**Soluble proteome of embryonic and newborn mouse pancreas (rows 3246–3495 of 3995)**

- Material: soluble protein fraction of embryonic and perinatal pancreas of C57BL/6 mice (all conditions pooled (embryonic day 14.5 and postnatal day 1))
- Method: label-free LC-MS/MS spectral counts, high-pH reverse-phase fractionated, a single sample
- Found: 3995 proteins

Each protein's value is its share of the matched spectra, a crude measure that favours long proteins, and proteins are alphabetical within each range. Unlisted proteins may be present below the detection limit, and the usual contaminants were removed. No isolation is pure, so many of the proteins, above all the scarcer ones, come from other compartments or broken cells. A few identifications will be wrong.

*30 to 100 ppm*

| Symbol | Description | Usual location |
| --- | --- | --- |
| Abcc8 | ATP-binding cassette, sub-family C (CFTR/MRP), member 8 |  |
| Abhd11 | sn-1-specific diacylglycerol lipase ABHD11 | mitochondrion |
| Abhd14b | Alpha/beta hydrolase domain-containing protein 14B |  |
| Abhd6 | Monoacylglycerol lipase ABHD6 | late endosome membrane and lysosome |
| Ado | 2-aminoethanethiol dioxygenase |  |
| Agl | Protein Agl |  |
| Akap5 | A-kinase anchor protein 5 |  |
| Akr1e1 | Protein Akr1e1 |  |
| Amacr | Alpha-methylacyl-CoA racemase | peroxisome and mitochondrion |
| Ammecr1l | AMMECR1-like protein |  |
| Aprt | Adenine phosphoribosyltransferase | cytoplasm |
| Arhgap5 | Rho GTPase-activating protein 5 | cytoplasm and cell membrane |
| Arid3a | AT-rich interactive domain-containing protein 3A | nucleus and cytoplasm |
| Armh3 | Armadillo-like helical domain-containing protein 3 | Golgi and cytoplasm |
| Ascc2 | Activating signal cointegrator 1 complex subunit 2 | nucleus |
| Atg4b | Cysteine protease ATG4B | cytoplasm and cytosol |
| Baat1 | Protein Baat1 |  |
| Brd8 | Bromodomain-containing protein 8 | nucleus |
| Camlg | Guided entry of tail-anchored proteins factor CAMLG | endoplasmic reticulum |
| Camsap3 | Calmodulin-regulated spectrin-associated protein 3 | cytoplasm and cytoskeleton |
| Casp7 | Caspase-7 | cytoplasm and cytosol |
| Ccdc124 | Coiled-coil domain-containing protein 124 | cytoplasm and cytoskeleton |
| Ccdc127 | Coiled-coil domain-containing protein 127 |  |
| Ccdc90b | Coiled-coil domain-containing protein 90B, mitochondrial | mitochondrion |
| Cdh2 | Cadherin-2 | cell membrane and sarcolemma |
| Chd2 | Chromodomain-helicase-DNA-binding protein 2 | nucleus |
| Chek1 | Serine/threonine-protein kinase Chk1 |  |
| Chmp5 | Charged multivesicular body protein 5 | cytoplasm and cytosol |
| Cit | Citron Rho-interacting kinase |  |
| Clmn | Calmin | membrane and cytoplasm |
| Clptm1l | Lipid scramblase CLPTM1L | endoplasmic reticulum |
| Cog2 | Conserved oligomeric Golgi complex subunit 2 | Golgi |
| Cog5 | Conserved oligomeric Golgi complex subunit 5 | cytoplasm and cytosol |
| Cp | Ceruloplasmin |  |
| Cpm | Carboxypeptidase M | cell membrane |
| Creld2 | Protein disulfide isomerase Creld2 | endoplasmic reticulum |
| Csnk1g3 | Casein kinase I isoform gamma-3 | cytoplasm |
| Ctr9 | RNA polymerase-associated protein CTR9 homolog | nucleus |
| Dcaf7 | DDB1- and CUL4-associated factor 7 | cytoplasm and nucleus |
| Ddhd2 | Triacylglycerol hydrolase DDHD2 | cytoplasm and cytosol |
| Ddx54 | ATP-dependent RNA helicase DDX54 | nucleus and nucleolus |
| Degs1 | Sphingolipid delta(4)-desaturase DES1 | mitochondrion and endoplasmic reticulum |
| Deptor | DEP domain-containing mTOR-interacting protein | lysosome |
| Derl1 | Derlin-1 | endoplasmic reticulum |
| Dhodh | Dihydroorotate dehydrogenase (quinone), mitochondrial |  |
| Dnajb6 | DnaJ homolog subfamily B member 6 | cytoplasm and perinuclear region |
| Dusp3 | Dual-specificity protein phosphatase 3 |  |
| Dusp9 | Dual specificity phosphatase 9 |  |
| Dync2li1 | Cytoplasmic dynein 2 light intermediate chain 1 | cytoplasm and cell projection |
| Edc3 | Enhancer of mRNA-decapping protein 3 | cytoplasm and p-body |
| Efnb1 | Ephrin-B1 | cell membrane and membrane raft |
| Elmo1 | Engulfment and cell motility protein 1 | cytoplasm and cell membrane |
| Emb | Embigin | cell membrane and synapse |
| Emilin3 | EMILIN-3 | secreted and extracellular space |
| Entpd3 | Ectonucleoside triphosphate diphosphohydrolase 3 | cell membrane |
| Epn2 | Epsin-2 |  |
| Exoc1 | Exocyst complex component 1 |  |
| Fads1 | Acyl-CoA (8-3)-desaturase | endoplasmic reticulum and mitochondrion |
| Fam20b | Glycosaminoglycan xylosylkinase | Golgi |
| Fam45a | Protein FAM45A |  |
| Fars2 | Phenylalanine--tRNA ligase, mitochondrial | mitochondrion |
| Fdft1 | Squalene synthase | endoplasmic reticulum |
| Fhod1 | FH1/FH2 domain-containing protein 1 | cytoplasm and cytosol |
| Fmo2 | Dimethylaniline monooxygenase [N-oxide-forming] 2 | microsome membrane and endoplasmic reticulum |
| Foxp1 | Forkhead box protein P1 |  |
| Gabpa | GA-binding protein alpha chain | nucleus |
| Gak | Cyclin-G-associated kinase | cytoplasm and perinuclear region |
| Galm | Galactose mutarotase | cytoplasm |
| Gar1 | H/ACA ribonucleoprotein complex subunit 1 |  |
| Gga3 | ADP-ribosylation factor-binding protein GGA3 | Golgi and endosome membrane |
| Gkap1 | G kinase-anchoring protein 1 | Golgi |
| Gle1 | mRNA export factor GLE1 | nucleus and cytoplasm |
| Gpam | Glycerol-3-phosphate acyltransferase 1, mitochondrial | mitochondrion |
| Gpat4 | Glycerol-3-phosphate acyltransferase 4 | endoplasmic reticulum |
| Gprasp1 | G-protein coupled receptor-associated sorting protein 1 | cytoplasm |
| Grb7 | Growth factor receptor-bound protein 7 | cytoplasm and cell projection |
| Gtf2f1 | General transcription factor IIF subunit 1 | nucleus |
| Gtpbp1 | GTP-binding protein 1 | cytoplasm |
| Hagh | Hydroxyacylglutathione hydrolase, mitochondrial | mitochondrion and cytoplasm |
| Hdac6 | Histone deacetylase 6 |  |
| Hdgfl2 | Hepatoma-derived growth factor-related protein 2 | cytoplasm and nucleus |
| Hdhd5 | Haloacid dehalogenase-like hydrolase domain-containing 5 |  |
| Hif1an | Hypoxia-inducible factor 1-alpha inhibitor | nucleus and cytoplasm |
| Hmgcs1 | Hydroxymethylglutaryl-CoA synthase, cytoplasmic | cytoplasm |
| Homer1 | Homer protein homolog 1 |  |
| Homer3 | Homer protein homolog 3 | cytoplasm and postsynaptic density |
| Hpf1 | Histone PARylation factor 1 | chromosome and nucleus |
| Hsd17b7 | 3-keto-steroid reductase/17-beta-hydroxysteroid dehydrogenase 7 | endoplasmic reticulum |
| Ift81 | Intraflagellar transport protein 81 homolog | cell projection and cilium |
| Itch | E3 ubiquitin-protein ligase Itchy | cell membrane and cytoplasm |
| Itih2 | Inter-alpha-trypsin inhibitor heavy chain H2 | secreted |
| Itm2b | Integral membrane protein 2B | Golgi and cell membrane |
| Itpr1 | Inositol 1,4,5-trisphosphate-gated calcium channel ITPR1 | endoplasmic reticulum and cytoplasmic vesicle |
| Iws1 | Protein IWS1 homolog | nucleus |
| Kdm1b | Lysine-specific histone demethylase 1B | nucleus and chromosome |
| Kdm5a | Lysine-specific demethylase 5A |  |
| Khnyn | Protein KHNYN |  |
| Kif20b | Kinesin-like protein KIF20B | nucleus and cytoplasm |
| Kif3b | Kinesin-like protein KIF3B | cytoplasm and cytoskeleton |
| Lrch3 | Leucine-rich repeat and calponin homology domain-containing protein 3 |  |
| Lrrc1 | Leucine-rich repeat-containing protein 1 | cytoplasm and membrane |
| LRWD1 | Leucine-rich repeat and WD repeat-containing protein 1 | nucleus and chromosome |
| Lsg1 | Large subunit GTPase 1 homolog | cytoplasm and endoplasmic reticulum |
| Lsm14a | Protein LSM14 homolog A | cytoplasm and p-body |
| Lsm7 | U6 snRNA-associated Sm-like protein LSm7 | nucleus |
| Mad2l1 | Mitotic spindle assembly checkpoint protein MAD2A | nucleus and chromosome |
| Mak16 | Protein MAK16 homolog | nucleus and nucleolus |
| Man1a2 | Mannosyl-oligosaccharide 1,2-alpha-mannosidase IB | Golgi |
| Man2b2 | Epididymis-specific alpha-mannosidase | secreted |
| Map2k6 | Dual specificity mitogen-activated protein kinase kinase 6 | nucleus and cytoplasm |
| Mapk7 | Mitogen-activated protein kinase 7 | cytoplasm and nucleus |
| Mcm3ap | Germinal-center associated nuclear protein | cytoplasm and nucleus |
| Med11 | Mediator of RNA polymerase II transcription subunit 11 | nucleus |
| Mettl1 | tRNA (guanine-N(7)-)-methyltransferase | nucleus |
| Mnf1 | Mitochondrial nucleoid factor 1 |  |
| Mpp1 | 55 kDa erythrocyte membrane protein | cell membrane and cell projection |
| Mrfap1 | MORF4 family-associated protein 1 | nucleus and cytoplasm |
| Mrpl16 | Large ribosomal subunit protein uL16m | mitochondrion |
| Mrpl18 | Large ribosomal subunit protein uL18m | mitochondrion |
| Mrpl23 | Large ribosomal subunit protein uL23m | mitochondrion |
| Mrpl45 | Large ribosomal subunit protein mL45 | mitochondrion |
| Mrpl53 | Large ribosomal subunit protein mL53 | mitochondrion |
| Mrps10 | Small ribosomal subunit protein uS10m | mitochondrion |
| Mrps25 | Small ribosomal subunit protein mS25 | mitochondrion |
| Mrps28 | Small ribosomal subunit protein bS1m | mitochondrion |
| Mrtfb | Megakaryoblastic leukemia 2 isoform 3 |  |
| Mrvi1 | Protein MRVI1 |  |
| mt-Co1 | Cytochrome c oxidase subunit 1 |  |
| Mtcl2 | Microtubule cross-linking factor 2 | secreted and cytoplasm |
| Mtmr3 | Myotubularin-related protein 3 |  |
| Mtrf1l | Peptide chain release factor 1-like, mitochondrial | mitochondrion |
| Mvd | Diphosphomevalonate decarboxylase | cytoplasm |
| Ncbp2 | Nuclear cap-binding protein subunit 2 | nucleus and cytoplasm |
| Ndufa2 | NADH dehydrogenase [ubiquinone] 1 alpha subcomplex subunit 2 | mitochondrion |
| Ndufaf2 | NADH dehydrogenase [ubiquinone] 1 alpha subcomplex assembly factor 2 | mitochondrion |
| Nfs1 | Cysteine desulfurase | mitochondrion |
| Nol8 | Nucleolar protein 8 | nucleus and nucleolus |
| Nom1 | Nucleolar MIF4G domain-containing protein 1 | nucleus and nucleolus |
| Nop53 | Ribosome biogenesis protein NOP53 | nucleus and nucleolus |
| Notch1 | Neurogenic locus notch homolog protein 1 | cell membrane and late endosome membrane |
| Nrm | Nurim | nucleus |
| Nubpl | Iron-sulfur cluster transfer protein NUBPL | mitochondrion |
| Nudcd2 | NudC domain-containing protein 2 | chromosome and centromere |
| Nudcd3 | NudC domain-containing protein 3 |  |
| Numbl | Numb-like protein | cytoplasm |
| Odr4 | Protein odr-4 homolog | membrane |
| Ogfod1 | 2-oxoglutarate and iron-dependent oxygenase domain-containing protein 1 |  |
| Ogn | Mimecan | secreted and extracellular space |
| Osbpl8 | Oxysterol-binding protein-related protein 8 | endoplasmic reticulum and nucleus |
| Otud4 | OTU domain-containing protein 4 | cytoplasm and nucleus |
| Parn | Poly(A)-specific ribonuclease PARN | nucleus and cytoplasm |
| Parp2 | Poly [ADP-ribose] polymerase 2 | nucleus and chromosome |
| Paxbp1 | PAX3- and PAX7-binding protein 1 | nucleus |
| Pcolce | Procollagen C-endopeptidase enhancer 1 | secreted |
| Pde6d | Retinal rod rhodopsin-sensitive cGMP 3',5'-cyclic phosphodiesterase subunit delta | cytoplasm and cytosol |
| Pex5 | Peroxisomal targeting signal 1 receptor |  |
| Phf2 | Lysine-specific demethylase PHF2 | nucleus and nucleolus |
| Phldb1 | Pleckstrin homology-like domain family B member 1 |  |
| Pi4k2a | Phosphatidylinositol 4-kinase type 2-alpha | Golgi and membrane raft |
| Plekhg3 | Pleckstrin homology domain-containing family G member 3 | cytoplasm and cytoskeleton |
| Plk1 | Serine/threonine-protein kinase PLK1 | nucleus and chromosome |
| Poglut3 | Protein O-glucosyltransferase 3 | endoplasmic reticulum |
| Ppp1r10 | Serine/threonine-protein phosphatase 1 regulatory subunit 10 | nucleus and chromosome |
| Prkacb | cAMP-dependent protein kinase catalytic subunit beta | cytoplasm and cell membrane |
| Prkci | Protein kinase C iota type | cytoplasm and membrane |
| Prox1 | Prospero homeobox protein 1 | nucleus |
| Prune1 | Exopolyphosphatase PRUNE1 | cytoplasm and nucleus |
| Psph | Phosphoserine phosphatase | cytoplasm and cytosol |
| Ptk2 | Focal adhesion kinase 1 | cell junction and focal adhesion |
| Ptpn13 | Protein tyrosine phosphatase, non-receptor type 13 |  |
| Ptprc | Receptor-type tyrosine-protein phosphatase C | cell membrane and membrane raft |
| Pxn | Paxillin |  |
| Rbms2 | RNA-binding motif, single-stranded-interacting protein 2 | nucleus |
| Rela | Transcription factor p65 | nucleus and cytoplasm |
| Retreg2 | Reticulophagy regulator 2 | endoplasmic reticulum |
| Rnf214 | RING finger protein 214 |  |
| Rpp30 | Ribonuclease P protein subunit p30 | nucleus and nucleolus |
| Rprd1a | Regulation of nuclear pre-mRNA domain-containing protein 1A | nucleus |
| Rptor | Regulatory-associated protein of mTOR | cytoplasm and lysosome |
| RtcA | RNA 3'-terminal phosphate cyclase | nucleus and nucleoplasm |
| Sap130 | Histone deacetylase complex subunit SAP130 |  |
| Serpinf1 | Pigment epithelium-derived factor | secreted and melanosome |
| Setd1a | Histone-lysine N-methyltransferase SETD1A | nucleus and chromosome |
| Shoc2 | Leucine-rich repeat protein SHOC-2 | cytoplasm and nucleus |
| Sirt5 | NAD-dependent protein deacylase sirtuin-5, mitochondrial | mitochondrion and cytoplasm |
| Slc25a17 | Peroxisomal membrane protein PMP34 | cytoplasm and peroxisome |
| Slc25a51 | Mitochondrial nicotinamide adenine dinucleotide transporter SLC25A51 | mitochondrion |
| Slc33a1 | Acetyl-coenzyme A transporter 1 | endoplasmic reticulum |
| Slc4a1ap | Protein Slc4a1ap |  |
| Smap | Small acidic protein |  |
| Smap2 | Stromal membrane-associated protein 2 | cytoplasm |
| Smarcad1 | SWI/SNF-related matrix-associated actin-dependent regulator of chromatin subfamily A containing DEAD/H box 1 | nucleus and chromosome |
| Smg6 | Telomerase-binding protein EST1A | nucleus and nucleolus |
| Smpd2 | Sphingomyelin phosphodiesterase 2 | cell membrane |
| Sncg | Gamma-synuclein | cytoplasm and perinuclear region |
| Sntb1 | Beta-1-syntrophin | cell membrane and sarcolemma |
| Sntb2 | Beta-2-syntrophin | membrane and cytoplasmic vesicle |
| Snx9 | Sorting nexin-9 | cytoplasmic vesicle membrane and cell membrane |
| Sorbs2 | Sorbin and SH3 domain-containing protein 2 | cytoplasm and perinuclear region |
| Sox5 | Sox5 protein |  |
| Sp3 | Transcription factor Sp3 | nucleus and pml body |
| Spats2 | Spermatogenesis-associated serine-rich protein 2 | cytoplasm |
| Spc24 | Kinetochore protein Spc24 | nucleus and chromosome |
| Specc1 | Cytospin-B | nucleus and membrane |
| Specc1l | Cytospin-A | cytoplasm and cytoskeleton |
| Spp1 | Osteopontin |  |
| Src | Neuronal proto-oncogene tyrosine-protein kinase Src |  |
| Srrm1 | Serine/arginine repetitive matrix protein 1 |  |
| Ssu72 | RNA polymerase II subunit A C-terminal domain phosphatase SSU72 | nucleus and cytoplasm |
| Stx7 | Syntaxin 7 |  |
| Supv3l1 | ATP-dependent RNA helicase SUPV3L1, mitochondrial | nucleus and mitochondrion |
| Syf2 | Pre-mRNA-splicing factor SYF2 | nucleus |
| Taf4a | Protein Taf4a |  |
| Tarbp1 | tRNA (guanosine(18)-2'-O)-methyltransferase TARBP1 |  |
| Tbc1d9b | TBC1 domain family member 9B | membrane |
| Tbce | Tubulin-specific chaperone E | cytoplasm and cytoskeleton |
| Thbs1 | Thrombospondin-1 | secreted and cell surface |
| Thyn1 | Thymocyte nuclear protein 1 | nucleus |
| Tmed1 | Transmembrane emp24 domain-containing protein 1 | cell membrane and endoplasmic reticulum |
| Tmf1 | TATA element modulatory factor | cytoplasm and nucleus |
| Tmod2 | Tropomodulin-2 | cytoplasm and cytoskeleton |
| Tns3 | Tensin-3 | cell junction and focal adhesion |
| Tnxb | Protein Tnxb |  |
| Trappc12 | Trafficking protein particle complex subunit 12 | endoplasmic reticulum and nucleus |
| Trappc3 | Trafficking protein particle complex subunit 3 | Golgi and endoplasmic reticulum |
| Trim32 | E3 ubiquitin-protein ligase TRIM32 | cytoplasm |
| Trmt10c | tRNA methyltransferase 10 homolog C | mitochondrion |
| Tsc22d1 | TSC22 domain family protein 1 |  |
| Ttc1 | Tetratricopeptide repeat protein 1 |  |
| Ttc27 | Tetratricopeptide repeat protein 27 |  |
| Ttc4 | Tetratricopeptide repeat protein 4 | nucleus and nucleoplasm |
| Ttyh3 | Protein tweety homolog 3 | cell membrane |
| Tut1 | Speckle targeted PIP5K1A-regulated poly(A) polymerase | nucleus and nucleolus |
| Uap1 | UDP-N-acetylhexosamine pyrophosphorylase | cytoplasm and cytosol |
| Ubp1 | Upstream-binding protein 1 | nucleus |
| Ubr3 | E3 ubiquitin-protein ligase UBR3 | membrane |
| Upf2 | Regulator of nonsense transcripts 2 | cytoplasm and perinuclear region |
| Uqcc | Ubiquinol-cytochrome c reductase complex chaperone CBP3 homolog |  |
| Vamp7 | Vesicle-associated membrane protein 7 | cytoplasmic vesicle and secretory vesicle membrane |
| Vars2 | Valine--tRNA ligase, mitochondrial | mitochondrion |
| Vipas39 | Spermatogenesis-defective protein 39 homolog | cytoplasm and cytoplasmic vesicle |
| Vps51 | Vacuolar protein sorting-associated protein 51 homolog | Golgi and recycling endosome |
| Vta1 | Vacuolar protein sorting-associated protein VTA1 homolog | cytoplasm and endosome membrane |
| Wdr44 | WD repeat-containing protein 44 | cytoplasm and cytosol |
| Wfs1 | Wolframin |  |
| Ypel5 | Protein yippee-like 5 | nucleus and cytoplasm |
| Zftraf1 | Zinc finger TRAF-type-containing protein 1 | cytoplasm and perinuclear region |
| Zmym2 | Zinc finger MYM-type protein 2 | nucleus |
| Znf532 | Zinc finger protein 532 | nucleus |
| Zranb2 | Zinc finger Ran-binding domain-containing protein 2 |  |